# Proteome of mouse splenic B cells activated for 24 h with CD40L and IL-4 (1 to 235 of 7063)

Splenic B cells from Cd23-cre control mice were cultured for 24 h on an irradiated feeder line expressing CD40 ligand and BAFF, with IL-4 added, which mimics T cell help and drives early B cell activation. Feeder cells were removed with magnetic beads before the B cells were lysed whole and analysed by label-free data-independent acquisition.

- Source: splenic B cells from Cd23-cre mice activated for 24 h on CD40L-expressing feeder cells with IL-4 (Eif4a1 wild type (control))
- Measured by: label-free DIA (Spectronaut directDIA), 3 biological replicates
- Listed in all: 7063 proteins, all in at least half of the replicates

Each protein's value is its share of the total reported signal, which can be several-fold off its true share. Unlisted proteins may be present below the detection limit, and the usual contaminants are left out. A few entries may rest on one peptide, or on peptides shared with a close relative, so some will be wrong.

| rank | gene | name | share (ppm) |
| --- | --- | --- | --- |
| 1 | H4c1 | Histone H4 | 60000 |
| 2 | H2bc9/H2bc4 | Histone H2B type 1-H | 55000 |
| 3 | H2ac4/H2ac6/H2ac7/… | Histone H2A type 1-B | 54000 |
| 4 | H3-5/H3-3a | Histone H3.3C | 25000 |
| 5 | H1-2 | Histone H1.2 | 24000 |
| 6 | Actb | Actin, cytoplasmic 1 | 21000 |
| 7 | Eef1a1 | Elongation factor 1-alpha 1 | 15000 |
| 8 | Hspa8 | Heat shock cognate 71 kDa protein | 15000 |
| 9 | Hsp90ab1 | Heat shock protein HSP 90-beta | 13000 |
| 10 | Ncl | Nucleolin | 10000 |
| 11 | Rps27a | Ubiquitin-ribosomal protein eS31 fusion protein | 7600 |
| 12 | Eef2 | Elongation factor 2 | 7400 |
| 13 | Ppia | Peptidyl-prolyl cis-trans isomerase A | 6300 |
| 14 | Lcp1 | Plastin-2 | 6100 |
| 15 | Gapdh | Glyceraldehyde-3-phosphate dehydrogenase | 5800 |
| 16 | H1-5 | Histone H1.5 | 5600 |
| 17 | Npm1 | Nucleophosmin | 5300 |
| 18 | Tuba1a | Tubulin alpha-1A chain | 5200 |
| 19 | H1-4 | Histone H1.4 | 5200 |
| 20 | Hspd1 | 60 kDa heat shock protein, mitochondrial | 4200 |
| 21 | Myh9 | Myosin-9 | 4000 |
| 22 | Eif3a | Eukaryotic translation initiation factor 3 subunit A | 3900 |
| 23 | Pfn1 | Profilin-1 | 3800 |
| 24 | Hspa5 | Endoplasmic reticulum chaperone BiP | 3800 |
| 25 | Coro1a | Coronin-1A | 3700 |
| 26 | Cfl1 | Cofilin-1 | 3700 |
| 27 | Atp5f1b | ATP synthase F(1) complex catalytic subunit beta, mitochondrial | 3600 |
| 28 | Rps3 | Small ribosomal subunit protein uS3 | 3500 |
| 29 | Atp5f1a | ATP synthase F(1) complex subunit alpha, mitochondrial | 3500 |
| 30 | Tubb4b | Tubulin beta-4B chain | 3500 |
| 31 | Tkt | Transketolase | 3500 |
| 32 | Hnrnpa2b1 | Heterogeneous nuclear ribonucleoproteins A2/B1 | 3300 |
| 33 | Slc25a5 | ADP/ATP translocase 2 | 3200 |
| 34 | Rps4x | Small ribosomal subunit protein eS4 | 3200 |
| 35 | Eif4a1 | Eukaryotic initiation factor 4A-I | 3100 |
| 36 | Rps7 | Small ribosomal subunit protein eS7 | 2900 |
| 37 | Pkm | Pyruvate kinase PKM | 2900 |
| 38 | Hnrnpu | Heterogeneous nuclear ribonucleoprotein U | 2800 |
| 39 | Hsp90aa1 | Heat shock protein HSP 90-alpha | 2800 |
| 40 | Eno1 | Alpha-enolase | 2600 |
| 41 | H1-3 | Histone H1.3 | 2600 |
| 42 | Calr | Calreticulin | 2500 |
| 43 | Rpl6 | Large ribosomal subunit protein eL6 | 2500 |
| 44 | Rpl4 | Large ribosomal subunit protein uL4 | 2400 |
| 45 | Hnrnpk | Heterogeneous nuclear ribonucleoprotein K | 2400 |
| 46 | Rps9 | Small ribosomal subunit protein uS4 | 2400 |
| 47 | Ddx21 | Nucleolar RNA helicase 2 | 2300 |
| 48 | Nme2 | Nucleoside diphosphate kinase B | 2300 |
| 49 | Prdx1 | Peroxiredoxin-1 | 2200 |
| 50 | Rpl7 | Large ribosomal subunit protein uL30 | 2200 |
| 51 | Lmnb1 | Lamin-B1 | 2100 |
| 52 | Rps2 | Small ribosomal subunit protein uS5 | 2100 |
| 53 | Mybbp1a | Myb-binding protein 1A | 2100 |
| 54 | Eef1g | Elongation factor 1-gamma | 2100 |
| 55 | Pdia3 | Protein disulfide-isomerase A3 | 2100 |
| 56 | Rack1 | Small ribosomal subunit protein RACK1 | 2000 |
| 57 | Aldoa | Fructose-bisphosphate aldolase A | 2000 |
| 58 | Fasn | Fatty acid synthase | 2000 |
| 59 | Hnrnpa3 | Heterogeneous nuclear ribonucleoprotein A3 | 2000 |
| 60 | Rps18 | Small ribosomal subunit protein uS13 | 2000 |
| 61 | H1-1 | Histone H1.1 | 2000 |
| 62 | Rps25 | Small ribosomal subunit protein eS25 | 2000 |
| 63 | Msn | Moesin | 1900 |
| 64 | Vcp | Transitional endoplasmic reticulum ATPase | 1900 |
| 65 | Ptma | Prothymosin alpha | 1900 |
| 66 | Hnrnpm | Heterogeneous nuclear ribonucleoprotein M | 1900 |
| 67 | H2-Ab1 | H-2 class II histocompatibility antigen, A beta chain | 1900 |
| 68 | Rplp0 | Large ribosomal subunit protein uL10 | 1900 |
| 69 | Ddx5 | Probable ATP-dependent RNA helicase DDX5 | 1900 |
| 70 | Eif5a | Eukaryotic translation initiation factor 5A-1 | 1900 |
| 71 | Ybx1 | Y-box-binding protein 1 | 1900 |
| 72 | Hnrnpa1 | Heterogeneous nuclear ribonucleoprotein A1 | 1800 |
| 73 | Cltc | Clathrin heavy chain 1 | 1800 |
| 74 | Rps3a | Small ribosomal subunit protein eS1 | 1800 |
| 75 | Rpl3 | Large ribosomal subunit protein uL3 | 1800 |
| 76 | Rpsa | Small ribosomal subunit protein uS2 | 1800 |
| 77 | Sfpq | Splicing factor, proline- and glutamine-rich | 1800 |
| 78 | Rpl7a | Large ribosomal subunit protein eL8 | 1800 |
| 79 | Hsp90b1 | Endoplasmin | 1800 |
| 80 | Hspa9 | Stress-70 protein, mitochondrial | 1800 |
| 81 | Rpl13 | Large ribosomal subunit protein eL13 | 1800 |
| 82 | Cct8 | T-complex protein 1 subunit theta | 1700 |
| 83 | Ptpn6 | Tyrosine-protein phosphatase non-receptor type 6 | 1700 |
| 84 | Asap2 | Arf-GAP with SH3 domain, ANK repeat and PH domain-containing protein 2 | 1700 |
| 85 | Rps16 | Small ribosomal subunit protein uS9 | 1700 |
| 86 | Rpl18 | Large ribosomal subunit protein eL18 | 1700 |
| 87 | Cct4 | T-complex protein 1 subunit delta | 1700 |
| 88 | Pabpc1 | Polyadenylate-binding protein 1 | 1700 |
| 89 | Rps13 | Small ribosomal subunit protein uS15 | 1700 |
| 90 | Iqgap1 | Ras GTPase-activating-like protein IQGAP1 | 1600 |
| 91 | Cct2 | T-complex protein 1 subunit beta | 1600 |
| 92 | Ran | GTP-binding nuclear protein Ran | 1600 |
| 93 | Swap70 | Switch-associated protein 70 | 1600 |
| 94 | Ldha | L-lactate dehydrogenase A chain | 1600 |
| 95 | Macroh2a1 | Core histone macro-H2A.1 | 1500 |
| 96 | Hnrnpc | Heterogeneous nuclear ribonucleoproteins C1/C2 | 1500 |
| 97 | Rps19 | Small ribosomal subunit protein eS19 | 1500 |
| 98 | Arhgdib | Rho GDP-dissociation inhibitor 2 | 1500 |
| 99 | Serbp1 | SERPINE1 mRNA-binding protein 1 | 1500 |
| 100 | Rps14 | Small ribosomal subunit protein uS11 | 1500 |
| 101 | Pa2g4 | Proliferation-associated protein 2G4 | 1400 |
| 102 | Cct3 | T-complex protein 1 subunit gamma | 1400 |
| 103 | Rps8 | Small ribosomal subunit protein eS8 | 1400 |
| 104 | Rpl9 | Large ribosomal subunit protein uL6 | 1400 |
| 105 | Rpl8 | Large ribosomal subunit protein uL2 | 1400 |
| 106 | Acta1 | Actin, alpha skeletal muscle | 1400 |
| 107 | Cd74 | H-2 class II histocompatibility antigen gamma chain | 1400 |
| 108 | Ddx39a | ATP-dependent RNA helicase DDX39A | 1400 |
| 109 | Mdh2 | Malate dehydrogenase, mitochondrial | 1300 |
| 110 | Ptbp1 | Polypyrimidine tract-binding protein 1 | 1300 |
| 111 | Vars1 | Valine--tRNA ligase | 1300 |
| 112 | Uba1 | Ubiquitin-like modifier-activating enzyme 1 | 1300 |
| 113 | Rplp2 | Large ribosomal subunit protein P2 | 1300 |
| 114 | Rdx | Radixin | 1300 |
| 115 | Arhgdia | Rho GDP-dissociation inhibitor 1 | 1300 |
| 116 | Hmgb1 | High mobility group protein B1 | 1300 |
| 117 | Tpm3 | Tropomyosin alpha-3 chain | 1300 |
| 118 | Rpl26 | Large ribosomal subunit protein uL24 | 1300 |
| 119 | Rps11 | Small ribosomal subunit protein uS17 | 1300 |
| 120 | Set | Protein SET | 1300 |
| 121 | Apmap | Adipocyte plasma membrane-associated protein | 1200 |
| 122 | Atic | Bifunctional purine biosynthesis protein ATIC | 1200 |
| 123 | Rpl13a | Large ribosomal subunit protein uL13 | 1200 |
| 124 | Hspe1 | 10 kDa heat shock protein, mitochondrial | 1200 |
| 125 | Ywhaz | 14-3-3 protein zeta/delta | 1200 |
| 126 | Pgk1 | Phosphoglycerate kinase 1 | 1200 |
| 127 | Ddx17 | Probable ATP-dependent RNA helicase DDX17 | 1200 |
| 128 | Rpl23a | Large ribosomal subunit protein uL23 | 1200 |
| 129 | Actbl2 | Beta-actin-like protein 2 | 1200 |
| 130 | Rpl10a | Large ribosomal subunit protein uL1 | 1200 |
| 131 | Shmt2 | Serine hydroxymethyltransferase, mitochondrial | 1200 |
| 132 | Tcp1 | T-complex protein 1 subunit alpha | 1200 |
| 133 | Rps17 | Small ribosomal subunit protein eS17 | 1200 |
| 134 | Nes | Nestin | 1200 |
| 135 | Dync1h1 | Cytoplasmic dynein 1 heavy chain 1 | 1200 |
| 136 | Rps15a | Small ribosomal subunit protein uS8 | 1200 |
| 137 | Cct6a | T-complex protein 1 subunit zeta | 1100 |
| 138 | Flna | Filamin-A | 1100 |
| 139 | Rnf181 | E3 ubiquitin-protein ligase RNF181 | 1100 |
| 140 | Rps12 | Small ribosomal subunit protein eS12 | 1100 |
| 141 | Ywhab | 14-3-3 protein beta/alpha | 1100 |
| 142 | Eftud2 | 116 kDa U5 small nuclear ribonucleoprotein component | 1100 |
| 143 | Rps6 | Small ribosomal subunit protein eS6 | 1100 |
| 144 | Hspa4 | Heat shock 70 kDa protein 4 | 1100 |
| 145 | Mdh1 | Malate dehydrogenase, cytoplasmic | 1100 |
| 146 | Rpl11 | Large ribosomal subunit protein uL5 | 1100 |
| 147 | Samhd1 | Deoxynucleoside triphosphate triphosphohydrolase SAMHD1 | 1000 |
| 148 | Dhx9 | ATP-dependent RNA helicase A | 1000 |
| 149 | Cct7 | T-complex protein 1 subunit eta | 1000 |
| 150 | Vim | Vimentin | 1000 |
| 151 | Nono | Non-POU domain-containing octamer-binding protein | 1000 |
| 152 | Rpl12 | Large ribosomal subunit protein uL11 | 1000 |
| 153 | Rpl27 | Large ribosomal subunit protein eL27 | 1000 |
| 154 | Hnrnph1 | Heterogeneous nuclear ribonucleoprotein H | 1000 |
| 155 | Nop56 | Nucleolar protein 56 | 1000 |
| 156 | Tln1 | Talin-1 | 1000 |
| 157 | Cct5 | T-complex protein 1 subunit epsilon | 990 |
| 158 | Snrnp200 | U5 small nuclear ribonucleoprotein 200 kDa helicase | 980 |
| 159 | Rpl19 | Large ribosomal subunit protein eL19 | 970 |
| 160 | Lsp1 | Lymphocyte-specific protein 1 | 970 |
| 161 | Prpf8 | Pre-mRNA-processing-splicing factor 8 | 960 |
| 162 | Tubb5 | Tubulin beta-5 chain | 960 |
| 163 | Ddx3x | ATP-dependent RNA helicase DDX3X | 950 |
| 164 | Cad | Multifunctional protein CAD | 950 |
| 165 | H2ac21 | Histone H2A type 2-B | 930 |
| 166 | Hnrnpl | Heterogeneous nuclear ribonucleoprotein L | 930 |
| 167 | Canx | Calnexin | 920 |
| 168 | Parp1 | Poly [ADP-ribose] polymerase 1 | 920 |
| 169 | Ahcy | Adenosylhomocysteinase | 920 |
| 170 | Supt5h | Transcription elongation factor SPT5 | 910 |
| 171 | Rpl14 | Large ribosomal subunit protein eL14 | 910 |
| 172 | Snd1 | Staphylococcal nuclease domain-containing protein 1 | 900 |
| 173 | Impdh2 | Inosine-5'-monophosphate dehydrogenase 2 | 890 |
| 174 | Pcbp2 | Poly(rC)-binding protein 2 | 890 |
| 175 | Stip1 | Stress-induced-phosphoprotein 1 | 880 |
| 176 | Rpl27a | Large ribosomal subunit protein uL15 | 880 |
| 177 | Kpnb1 | Importin subunit beta-1 | 880 |
| 178 | Rps10 | Small ribosomal subunit protein eS10 | 880 |
| 179 | Ywhae | 14-3-3 protein epsilon | 870 |
| 180 | Rps23 | Small ribosomal subunit protein uS12 | 860 |
| 181 | Psme2 | Proteasome activator complex subunit 2 | 860 |
| 182 | Fbl | rRNA 2'-O-methyltransferase fibrillarin | 860 |
| 183 | Rpl35a | Large ribosomal subunit protein eL33 | 850 |
| 184 | Cap1 | Adenylyl cyclase-associated protein 1 | 850 |
| 185 | Rpl35 | Large ribosomal subunit protein uL29 | 840 |
| 186 | Rpl28 | Large ribosomal subunit protein eL28 | 830 |
| 187 | Phb2 | Prohibitin-2 | 830 |
| 188 | Rpl23 | Large ribosomal subunit protein uL14 | 820 |
| 189 | Hnrnpd | Heterogeneous nuclear ribonucleoprotein D0 | 810 |
| 190 | Rpl5 | Large ribosomal subunit protein uL18 | 810 |
| 191 | Hmgb2 | High mobility group protein B2 | 810 |
| 192 | G3bp1 | Ras GTPase-activating protein-binding protein 1 | 810 |
| 193 | Marcks | Myristoylated alanine-rich C-kinase substrate | 800 |
| 194 | Khsrp | Far upstream element-binding protein 2 | 790 |
| 195 | Taldo1 | Transaldolase | 790 |
| 196 | Tmpo | Lamina-associated polypeptide 2, isoforms beta/delta/epsilon/gamma | 790 |
| 197 | Mthfd1 | C-1-tetrahydrofolate synthase, cytoplasmic | 770 |
| 198 | Got2 | Aspartate aminotransferase, mitochondrial | 770 |
| 199 | Eif3b | Eukaryotic translation initiation factor 3 subunit B | 770 |
| 200 | Rps28 | Small ribosomal subunit protein eS28 | 750 |
| 201 | Arpc2 | Actin-related protein 2/3 complex subunit 2 | 750 |
| 202 | Gdi2 | Rab GDP dissociation inhibitor beta | 740 |
| 203 | Hnrnpf | Heterogeneous nuclear ribonucleoprotein F | 740 |
| 204 | Rps20 | Small ribosomal subunit protein uS10 | 740 |
| 205 | Pcbp1 | Poly(rC)-binding protein 1 | 740 |
| 206 | Actr3 | Actin-related protein 3 | 730 |
| 207 | Trim28 | Transcription intermediary factor 1-beta | 730 |
| 208 | Sf3b3 | Splicing factor 3B subunit 3 | 730 |
| 209 | Matr3 | Matrin-3 | 720 |
| 210 | Rpl22 | Large ribosomal subunit protein eL22 | 720 |
| 211 | Phb1 | Prohibitin 1 | 710 |
| 212 | Srsf1 | Serine/arginine-rich splicing factor 1 | 710 |
| 213 | Rcc2 | Protein RCC2 | 710 |
| 214 | Akr1b1 | Aldo-keto reductase family 1 member B1 | 710 |
| 215 | Rpl17 | Large ribosomal subunit protein uL22 | 700 |
| 216 | Srsf3 | Serine/arginine-rich splicing factor 3 | 690 |
| 217 | Mcm3 | DNA replication licensing factor MCM3 | 690 |
| 218 | Rpl31 | Large ribosomal subunit protein eL31 | 690 |
| 219 | Pdia4 | Protein disulfide-isomerase A4 | 680 |
| 220 | Sf3b1 | Splicing factor 3B subunit 1 | 680 |
| 221 | Fubp1 | Far upstream element-binding protein 1 | 680 |
| 222 | Eef1d | Elongation factor 1-delta | 680 |
| 223 | Syncrip | Heterogeneous nuclear ribonucleoprotein Q | 670 |
| 224 | Cotl1 | Coactosin-like protein | 670 |
| 225 | Eif4g1 | Eukaryotic translation initiation factor 4 gamma 1 | 670 |
| 226 | Dhx15 | ATP-dependent RNA helicase DHX15 | 670 |
| 227 | Fcer2 | Low affinity immunoglobulin epsilon Fc receptor | 670 |
| 228 | Rpl15 | Large ribosomal subunit protein eL15 | 670 |
| 229 | Acly | ATP-citrate synthase | 660 |
| 230 | Psme1 | Proteasome activator complex subunit 1 | 660 |
| 231 | Eif2s1 | Eukaryotic translation initiation factor 2 subunit 1 | 660 |
| 232 | Ighm | Immunoglobulin heavy constant mu | 650 |
| 233 | Aco2 | Aconitate hydratase, mitochondrial | 650 |
| 234 | Mcm5 | DNA replication licensing factor MCM5 | 650 |
| 235 | Eprs1 | Bifunctional glutamate/proline--tRNA ligase | 650 |

Core histones and linker histones lead the list, followed by cytoplasmic actin, translation elongation factors and chaperones, as expected for a dividing lymphocyte. The leukocyte cytoskeletal proteins plastin-2 and coronin-1A rank high. The translation initiation helicase EIF4A1 and nucleolar proteins such as nucleolin, nucleophosmin and DDX21 are also among the most abundant, reflecting the ribosome biogenesis and protein synthesis that accompany activation.